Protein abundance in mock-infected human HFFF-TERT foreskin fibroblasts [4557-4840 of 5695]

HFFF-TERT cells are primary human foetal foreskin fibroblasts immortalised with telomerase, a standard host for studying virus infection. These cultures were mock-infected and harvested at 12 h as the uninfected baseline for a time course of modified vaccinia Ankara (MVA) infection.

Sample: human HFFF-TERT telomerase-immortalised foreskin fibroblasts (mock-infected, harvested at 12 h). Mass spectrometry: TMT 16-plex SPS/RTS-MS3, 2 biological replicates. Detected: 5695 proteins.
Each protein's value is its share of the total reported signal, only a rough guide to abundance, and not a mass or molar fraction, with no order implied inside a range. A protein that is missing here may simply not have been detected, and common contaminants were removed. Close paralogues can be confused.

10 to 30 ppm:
AAAS (Aladin); ACYP2 (Acylphosphatase-2); AIFM2 (Ferroptosis suppressor protein 1); ALG8 (Dolichyl pyrophosphate Glc1Man9GlcNAc2 alpha-1,3-glucosyltransferase); AMOTL2 (Angiomotin-like protein 2); ANAPC1 (Anaphase-promoting complex subunit 1); ANKRD13D (Ankyrin repeat domain-containing protein 13D); ANKRD28 (Serine/threonine-protein phosphatase 6 regulatory ankyrin repeat subunit A); APPL1 (DCC-interacting protein 13-alpha); ARHGAP21 (Rho GTPase-activating protein 21); ARL6 (ADP-ribosylation factor-like protein 6); ARL6IP4 (ADP-ribosylation factor-like protein 6-interacting protein 4); ARL8A (ADP-ribosylation factor-like protein 8A); ASB6 (Ankyrin repeat and SOCS box protein 6); ATAD2 (ATPase family AAA domain-containing protein 2); ATG101 (Autophagy-related protein 101); BBX (HMG box transcription factor BBX); BCAS3 (BCAS3 microtubule associated cell migration factor).
BORCS7 (BLOC-1-related complex subunit 7); BRAP (BRCA1-associated protein); BST1 (ADP-ribosyl cyclase/cyclic ADP-ribose hydrolase 2); BTN2A1 (Butyrophilin subfamily 2 member A1); BUB1B (Mitotic checkpoint serine/threonine-protein kinase BUB1 beta); C15orf40 (UPF0235 protein C15orf40); CAAP1 (Caspase activity and apoptosis inhibitor 1); CACNA2D1 (Voltage-dependent calcium channel subunit alpha-2/delta-1); CARD19 (Caspase recruitment domain-containing protein 19); CASKIN2 (Caskin-2); CAVIN2 (Caveolae-associated protein 2); CCDC12 (Coiled-coil domain-containing protein 12); CCDC134 (Coiled-coil domain-containing protein 134); CCDC86 (Coiled-coil domain-containing protein 86); CCNB2 (G2/mitotic-specific cyclin-B2); CCNDBP1 (Cyclin-D1-binding protein 1); CD99L2 (CD99 antigen-like protein 2); CDC25C (M-phase inducer phosphatase 3).
CDH6 (Cadherin-6); CEMIP2 (Cell surface hyaluronidase CEMIP2); CEP290 (Centrosomal protein of 290 kDa); CEP57 (Centrosomal protein of 57 kDa); CEP78 (Centrosomal protein of 78 kDa); CERS2 (Ceramide synthase 2); CHD5 (Chromodomain-helicase-DNA-binding protein 5); CHD8 (Chromodomain-helicase-DNA-binding protein 8); CHEK2 (Serine/threonine-protein kinase Chk2); CIR1 (Corepressor interacting with RBPJ 1); CISD1 (CDGSH iron-sulfur domain-containing protein 1); CISD3 (CDGSH iron-sulfur domain-containing protein 3, mitochondrial); CKS1B (Cyclin-dependent kinases regulatory subunit 1); CLCC1 (Chloride channel CLIC-like protein 1); CLIP4 (CAP-Gly domain-containing linker protein 4); CLNS1A (Methylosome subunit pICln); CLP1 (Polyribonucleotide 5'-hydroxyl-kinase Clp1); CLUAP1 (Clusterin-associated protein 1).
CNNM2 (Metal transporter CNNM2); CNTNAP1 (Contactin-associated protein 1); COQ7 (NADPH-dependent 3-demethoxyubiquinone 3-hydroxylase, mitochondrial); COX19 (Cytochrome c oxidase assembly protein COX19); COX6A1 (Cytochrome c oxidase subunit 6A1, mitochondrial); CPSF4 (Cleavage and polyadenylation specificity factor subunit 4); CRYAB (Alpha-crystallin B chain); CSGALNACT2 (Chondroitin sulfate N-acetylgalactosaminyltransferase 2); CSNK1G1 (Casein kinase I isoform gamma-1); CSTF1 (Cleavage stimulation factor subunit 1); DCUN1D4 (DCN1-like protein 4); DDX49 (Probable ATP-dependent RNA helicase DDX49); DDX59 (Probable ATP-dependent RNA helicase DDX59); DHTKD1 (2-oxoadipate dehydrogenase complex component E1); DHX33 (ATP-dependent RNA helicase DHX33); DHX37 (Probable ATP-dependent RNA helicase DHX37); DMAP1 (DNA methyltransferase 1-associated protein 1); DMXL2 (DmX-like protein 2).
DNAH10 (Dynein axonemal heavy chain 10); DNAJB14 (DnaJ homolog subfamily B member 14); DNAJC17 (DnaJ homolog subfamily C member 17); DOHH (Deoxyhypusine hydroxylase); DOP1B (Protein DOP1B); DR1 (Protein Dr1); DSTYK (Dual serine/threonine and tyrosine protein kinase); DYRK1A (Dual specificity tyrosine-phosphorylation-regulated kinase 1A); ECT2 (Protein ECT2); EHMT2 (Histone-lysine N-methyltransferase EHMT2); EIF1 (Eukaryotic translation initiation factor 1); ELP3 (Elongator complex protein 3); ELP4 (Elongator complex protein 4); ELP5 (Elongator complex protein 5); EP400 (E1A-binding protein p400); EPC1 (Enhancer of polycomb homolog 1); EPHA4 (Ephrin type-A receptor 4); EVI5L (EVI5-like protein).
EXOSC6 (Exosome complex component MTR3); EXTL3 (Exostosin-like 3); FAM162A (Protein FAM162A); FBXO4 (F-box only protein 4); FBXW11 (F-box/WD repeat-containing protein 11); FEZ2 (Fasciculation and elongation protein zeta-2); FMNL1 (Formin-like protein 1); FOXRED1 (FAD-dependent oxidoreductase domain-containing protein 1); FRMD8 (FERM domain-containing protein 8); FUT8 (Alpha-(1,6)-fucosyltransferase); GABPB1 (GA-binding protein subunit beta-1); GAS6 (Growth arrest-specific protein 6); GBP2 (Guanylate-binding protein 2); GCAT (2-amino-3-ketobutyrate coenzyme A ligase, mitochondrial); GEMIN6 (Gem-associated protein 6); GGA3 (ADP-ribosylation factor-binding protein GGA3); GINS2 (DNA replication complex GINS protein PSF2); GLCE (D-glucuronyl C5-epimerase).
GNA12 (Guanine nucleotide-binding protein subunit alpha-12); GNAI3 (Guanine nucleotide-binding protein G(i) subunit alpha-3); GPAT4 (Glycerol-3-phosphate acyltransferase 4); GPATCH1 (G patch domain-containing protein 1); GPR89A (Golgi pH regulator A); GPSM2 (G-protein-signaling modulator 2); GRAMD1C (Protein Aster-C); GSPT2 (Eukaryotic peptide chain release factor GTP-binding subunit ERF3B); GTPBP2 (GTP-binding protein 2); HACL1 (2-hydroxyacyl-CoA lyase 1); HAUS5 (HAUS augmin-like complex subunit 5); HCFC2 (Host cell factor 2); HELLS (Lymphoid-specific helicase); HELZ2 (3'-5' exoribonuclease HELZ2); HINT2 (Adenosine 5'-monophosphoramidase HINT2); HIP1R (Huntingtin-interacting protein 1-related protein); HTRA3 (Serine protease HTRA3); IFT74 (Intraflagellar transport protein 74 homolog).
IGF1R (Insulin-like growth factor 1 receptor); IL18 (Interleukin-18); IMP3 (U3 small nucleolar ribonucleoprotein protein IMP3); INPP5K (Inositol polyphosphate 5-phosphatase K); IRAK1 (Interleukin-1 receptor-associated kinase 1); ITGB3 (Integrin beta-3); JUNB (Transcription factor JunB); KATNA1 (Katanin p60 ATPase-containing subunit A1); KCMF1 (E3 ubiquitin-protein ligase KCMF1); KIAA1549 (UPF0606 protein KIAA1549); KNL1 (Outer kinetochore KNL1 complex subunit KNL1); KNOP1 (Lysine-rich nucleolar protein 1); KNSTRN (Small kinetochore-associated protein); KRI1 (Protein KRI1 homolog); LDLRAP1 (Low density lipoprotein receptor adapter protein 1); LMAN2L (VIP36-like protein); LRIF1 (Ligand-dependent nuclear receptor-interacting factor 1); LRRC41 (Leucine-rich repeat-containing protein 41).
MACIR (Macrophage immunometabolism regulator); MACO1 (Macoilin); MAN1A2 (Mannosyl-oligosaccharide 1,2-alpha-mannosidase IB); MAN2B2 (Epididymis-specific alpha-mannosidase); MAP3K3 (Mitogen-activated protein kinase kinase kinase 3); MAP4K2 (Mitogen-activated protein kinase kinase kinase kinase 2); MAPK8 (Mitogen-activated protein kinase 8); MARCHF5 (E3 ubiquitin-protein ligase MARCHF5); MBD4 (Methyl-CpG-binding domain protein 4); MCAT (Malonyl-CoA-acyl carrier protein transacylase, mitochondrial); MECR (Enoyl-[acyl-carrier-protein] reductase, mitochondrial); MED23 (Mediator of RNA polymerase II transcription subunit 23); MED4 (Mediator of RNA polymerase II transcription subunit 4); METTL2A (tRNA N(3)-cytidine methyltransferase METTL2A); MINK1 (Misshapen-like kinase 1); MOB3A (MOB kinase activator 3A); MORF4L2 (Mortality factor 4-like protein 2); MRPL32 (Large ribosomal subunit protein bL32m).
MSRB3 (Methionine-R-sulfoxide reductase B3); MTIF2 (Translation initiation factor IF-2, mitochondrial); MTM1 (Myotubularin); MTRR (Methionine synthase reductase); NAA30 (N-alpha-acetyltransferase 30); NCOA5 (Nuclear receptor coactivator 5); NDUFB4 (NADH dehydrogenase [ubiquinone] 1 beta subcomplex subunit 4); NDUFB5 (NADH dehydrogenase [ubiquinone] 1 beta subcomplex subunit 5, mitochondrial); NECAP1 (Adaptin ear-binding coat-associated protein 1); NEGR1 (Neuronal growth regulator 1); NEK1 (Serine/threonine-protein kinase Nek1); NEK3 (Serine/threonine-protein kinase Nek3); NFATC4 (Nuclear factor of activated T-cells, cytoplasmic 4); NOM1 (Nucleolar MIF4G domain-containing protein 1); NOP10 (H/ACA ribonucleoprotein complex subunit 3); NQO2 (Ribosyldihydronicotinamide dehydrogenase [quinone]); NUBPL (Iron-sulfur cluster transfer protein NUBPL); NUFIP1 (FMR1-interacting protein NUFIP1).
NUP42 (Nucleoporin NUP42); OGFRL1 (Opioid growth factor receptor-like protein 1); ORC2 (Origin recognition complex subunit 2); OSBPL11 (Oxysterol-binding protein-related protein 11); P4HA3 (Prolyl 4-hydroxylase subunit alpha-3); PCCB (Propionyl-CoA carboxylase beta chain, mitochondrial); PCGF2 (Polycomb group RING finger protein 2); PDPK1 (3-phosphoinositide-dependent protein kinase 1); PDZD8 (PDZ domain-containing protein 8); PHF19 (PHD finger protein 19); PHF2 (Lysine-specific demethylase PHF2); PIGO (GPI ethanolamine phosphate transferase 3, catalytic subunit); PISD (Phosphatidylserine decarboxylase proenzyme, mitochondrial); PLK1 (Serine/threonine-protein kinase PLK1); PPFIA2 (Liprin-alpha-2); PRKD2 (Serine/threonine-protein kinase D2); PRRC2B (Protein PRRC2B); PTER (N-acetyltaurine hydrolase).
PTP4A1 (Protein tyrosine phosphatase type IVA 1); RAB24 (Ras-related protein Rab-24); RALGAPB (Ral GTPase-activating protein subunit beta); RBL1 (Retinoblastoma-like protein 1); RBMX2 (RNA-binding motif protein, X-linked 2); REEP3 (Receptor expression-enhancing protein 3); RLIG1 (RNA ligase 1); RMND1 (Required for meiotic nuclear division protein 1 homolog); RMND5A (E3 ubiquitin-protein transferase RMND5A); RRAGB (Ras-related GTP-binding protein B); RTN4IP1 (NAD(P)H oxidoreductase RTN4IP1, mitochondrial); SASS6 (Spindle assembly abnormal protein 6 homolog); SCAMP1 (Secretory carrier-associated membrane protein 1); SCAMP2 (Secretory carrier-associated membrane protein 2); SCRN2 (Secernin-2); SDE2 (Splicing regulator SDE2); SECISBP2L (Selenocysteine insertion sequence-binding protein 2-like); SEH1L (Nucleoporin SEH1).
SEMA3A (Semaphorin-3A); SENP1 (Sentrin-specific protease 1); SEPTIN6 (Septin-6); SGSH (N-sulphoglucosamine sulphohydrolase); SH3BP5L (SH3 domain-binding protein 5-like); SH3RF1 (E3 ubiquitin-protein ligase SH3RF1); SLC12A9 (Solute carrier family 12 member 9); SLC27A1 (Long-chain fatty acid transport protein 1); SLC44A1 (Choline transporter-like protein 1); SMAP1 (Stromal membrane-associated protein 1); SMARCAD1 (SWI/SNF-related matrix-associated actin-dependent regulator of chromatin subfamily A containing DEAD/H box 1); SNAPC1 (snRNA-activating protein complex subunit 1); SNRPD1 (Small nuclear ribonucleoprotein Sm D1); SNUPN (Snurportin-1); SNX13 (Sorting nexin-13); SNX7 (Sorting nexin-7); SOS1 (Son of sevenless homolog 1); SP1 (Transcription factor Sp1).
SPCS1 (Signal peptidase complex subunit 1); SRC (Proto-oncogene tyrosine-protein kinase Src); SRCAP (Helicase SRCAP); STRIP2 (Striatin-interacting protein 2); STXBP4 (Syntaxin-binding protein 4); STYX (Serine/threonine/tyrosine-interacting protein); SURF4 (Surfeit locus protein 4); SUZ12 (Polycomb protein SUZ12); SYF2 (Pre-mRNA-splicing factor SYF2); SYNJ2BP (Synaptojanin-2-binding protein); TACO1 (Translational activator of cytochrome c oxidase 1); TADA2B (Transcriptional adapter 2-beta); TBCK (TBC domain-containing protein kinase-like protein); TCIRG1 (V-type proton ATPase 116 kDa subunit a 3); TEAD3 (Transcriptional enhancer factor TEF-5); TERF2IP (Telomeric repeat-binding factor 2-interacting protein 1); THBS2 (Thrombospondin-2); THNSL1 (Threonine synthase-like 1).
THOC7 (THO complex subunit 7); TMEM165 (Putative divalent cation/proton antiporter TMEM165); TMEM62 (Transmembrane protein 62); TNKS (Poly [ADP-ribose] polymerase tankyrase-1); TPBG (Trophoblast glycoprotein); TRAPPC10 (Trafficking protein particle complex subunit 10); TRHDE (Thyrotropin-releasing hormone-degrading ectoenzyme); TRMT2A (tRNA (uracil-5-)-methyltransferase homolog A); TTC28 (Tetratricopeptide repeat protein 28); TTC7A (Tetratricopeptide repeat protein 7A); TTL (Tubulin--tyrosine ligase); TUBGCP4 (Gamma-tubulin complex component 4); TUSC3 (Dolichyl-diphosphooligosaccharide--protein glycosyltransferase subunit TUSC3); UBE2R2 (Ubiquitin-conjugating enzyme E2 R2); UBE2S (Ubiquitin-conjugating enzyme E2 S); UBP1 (Upstream-binding protein 1); UBQLN1 (Ubiquilin-1); UHRF2 (E3 ubiquitin-protein ligase UHRF2).
USP40 (Ubiquitin carboxyl-terminal hydrolase 40); UTP25 (U3 small nucleolar RNA-associated protein 25 homolog); VTI1A (Vesicle transport through interaction with t-SNAREs homolog 1A); WASF1 (Actin-binding protein WASF1); WDR19 (WD repeat-containing protein 19); YIF1A (Protein YIF1A); YIPF4 (Protein YIPF4); ZBTB38 (Zinc finger and BTB domain-containing protein 38); ZC3HAV1L (Zinc finger CCCH-type antiviral protein 1-like); ZFHX3 (Zinc finger homeobox protein 3); ZHX3 (Zinc fingers and homeoboxes protein 3); ZNF281 (Zinc finger protein 281); ZNF521 (Zinc finger protein 521); ZNF706 (Zinc finger protein 706).